**Zymomonas mobilis ZMO1235 Ferric uptake regulator, Fur family**

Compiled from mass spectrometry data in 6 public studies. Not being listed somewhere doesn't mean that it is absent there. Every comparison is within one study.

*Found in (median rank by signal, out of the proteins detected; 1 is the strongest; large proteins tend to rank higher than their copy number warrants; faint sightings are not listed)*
- cultured cells: rank 840 of 1500 (6 studies, 710 to 970)

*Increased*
- aerobic vs anaerobic growth, rich medium, growth phase [Zymomonas mobilis ZM4 cells grown in rich medium with glucose]: 1.6× (n=3)
- 50% hydrolysate vs minimal medium [Zymomonas mobilis ZM4 cultures grown anaerobically]: 1.7× (n=3)
- 100% hydrolysate vs minimal medium [Zymomonas mobilis ZM4 cultures grown anaerobically]: 2.2× (n=3)

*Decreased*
- sucrose-adapted growth vs glucose growth [extracellular fraction (culture supernatant) of Zymomonas mobilis ZM4 expressing Caulobacter crescentus glycosyl hydrolase GH3]: 1.6× (n=3)